RS28 40S ribosomal protein S28 in Salmo salar [B5XA03]

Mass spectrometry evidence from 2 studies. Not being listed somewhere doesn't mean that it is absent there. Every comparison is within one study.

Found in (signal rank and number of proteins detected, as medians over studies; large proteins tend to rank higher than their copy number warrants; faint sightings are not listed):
- pituitary gland	no. 420 of 9400 (1 study)
- telencephalon	no. 600 of 9700 (1 study)
- skin mucus	no. 210 of 860 (1 study)
- cerebellum	no. 740 of 9300 (1 study)
- optic tectum	no. 1100 of 9400 (1 study)
- medulla oblongata	no. 2500 of 9100 (1 study)